Title: Fkbp14 Peptidylprolyl isomerase in Drosophila melanogaster

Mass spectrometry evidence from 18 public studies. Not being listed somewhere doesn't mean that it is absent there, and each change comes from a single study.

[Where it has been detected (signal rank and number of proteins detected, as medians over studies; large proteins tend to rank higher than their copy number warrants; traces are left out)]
- S2 cells	no. 70 of 1400 (1 study)
- S2 cells (Drosophila melanogaster with Cricket paralysis virus)	no. 62 of 750 (2 studies, 53 to 71)
- S2R+ cells	no. 380 of 4200 (1 study)
- flight muscle	no. 470 of 2200 (1 study)
- whole body	no. 770 of 4300 (2 studies, 750 to 800)
- midgut	no. 590 of 2400 (1 study)
- testis	no. 1000 of 5700 (1 study)
- prepupa	no. 1500 of 6900 (1 study)
- embryo	no. 850 of 1600 (1 study)
- head	no. 1700 of 5300 (3 studies, 1000 to 1800)
- larva	no. 1800 of 5100 (2 studies, 960 to 2600)

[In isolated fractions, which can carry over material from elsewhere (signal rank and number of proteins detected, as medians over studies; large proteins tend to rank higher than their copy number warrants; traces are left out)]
- L2-4 cells, membranes	no. 230 of 3900 (1 study)
- S2 cells, lipid droplets	no. 460 of 4100 (1 study)
- L2-4 cells, cytoplasm	no. 450 of 3300 (1 study)
- L2-4 cells, soluble nuclear extract	no. 600 of 3800 (1 study)
- L2-4 cells, chromatin	no. 950 of 3400 (1 study)

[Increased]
- Fl(2)d knockdown vs lacZ control knockdown [Drosophila S2R+ cells]: 1.6-fold (n=4)

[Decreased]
- P. entomophila infection (6 h) vs uninfected [dissected guts of adult male Drosophila melanogaster]: 1.6-fold (n=5)
- P. entomophila infection (16 h) vs uninfected [dissected guts of adult male Drosophila melanogaster]: 1.5-fold (n=5)

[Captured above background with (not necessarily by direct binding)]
- Golgi Mgat2-TurboID vs cytosolic V5-TurboID labeling [NeutrAvidin pull-downs of biotinylated proteins from fat body of Drosophila melanogaster larvae 6 h after wing imaginal disc ablation]: 820-fold (n=3)
- ER BirA*G3-ER vs cytosolic V5-TurboID labeling [NeutrAvidin pull-downs of biotinylated proteins from fat body of Drosophila melanogaster larvae 6 h after wing imaginal disc ablation]: 570-fold (n=3)
- Golgi Mgat2-TurboID vs lacZ without TurboID [NeutrAvidin pull-downs of biotinylated proteins from fat body of Drosophila melanogaster larvae 6 h after wing imaginal disc ablation]: 260-fold (n=3)
- Golgi Mgat2-TurboID vs cytosolic V5-TurboID labeling [NeutrAvidin pull-downs of biotinylated proteins from fat body of Drosophila melanogaster larvae 0 h after wing imaginal disc ablation]: 2600-fold (n=3); this study has 3 more such comparisons
- MIM-Emerald pull-down vs yw control pull-down [anti-GFP pull-downs from salivary glands of third instar Drosophila melanogaster larvae]: 3.7-fold (n=4)